== Proteasome subunit beta (LOC107049719), Gallus gallus ==

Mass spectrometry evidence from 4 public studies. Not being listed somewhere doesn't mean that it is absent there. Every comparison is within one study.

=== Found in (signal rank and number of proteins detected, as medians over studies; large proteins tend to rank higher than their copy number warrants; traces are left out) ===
• skeletal muscle [rank 140 of 1000 (1 study)]
• liver [rank 320 of 1200 (1 study)]
• chondrogenic micromass culture [rank 1300 of 5900 (1 study)]
• bursa of Fabricius (Gallus gallus with Reticuloendotheliosis virus) [rank 1700 of 5600 (1 study)]
• midbrain [rank 3000 of 5800 (1 study)]

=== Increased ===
• day 15 vs day 1 of chondrogenic culture [chondrogenic micromass cultures from chicken embryonic limb bud chondroprogenitor cells]: 1.6x (n=3)
• day 6 vs day 1 of chondrogenic culture [chondrogenic micromass cultures from chicken embryonic limb bud chondroprogenitor cells]: 1.7x (n=3)